# Central carbon metabolites and nucleotides in Escherichia coli K-12 MG1655 growing on glucose (HILIC negative mode)

Wild-type Escherichia coli K-12 MG1655 was grown aerobically in a bioreactor on glucose minimal medium buffered with MOPS and harvested in exponential phase. Metabolites were extracted with methanol, chloroform and water, spiked with a 13C-labelled internal standard, and measured by HILIC LC-MS in negative ion mode.

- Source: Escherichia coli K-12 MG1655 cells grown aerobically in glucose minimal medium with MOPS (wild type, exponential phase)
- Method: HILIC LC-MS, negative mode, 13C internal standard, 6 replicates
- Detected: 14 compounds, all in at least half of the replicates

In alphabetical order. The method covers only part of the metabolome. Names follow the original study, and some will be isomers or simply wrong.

- 2-Oxoglutaric acid
- ADP
- AMP
- ATP
- cAMP
- Citric acid
- Fructose 1,6-bisphosphate
- Fructose 6-phosphate
- Glucose 6-phosphate
- Glyceric acid 3-phosphate
- Malic acid
- Phosphoenolpyruvic acid
- Pyruvic acid
- Ribose 5-phosphate

The panel covers glycolytic and pentose phosphate intermediates, TCA cycle acids, adenine nucleotides and the signalling molecule cAMP. The six replicates are three biological cultures, each measured twice.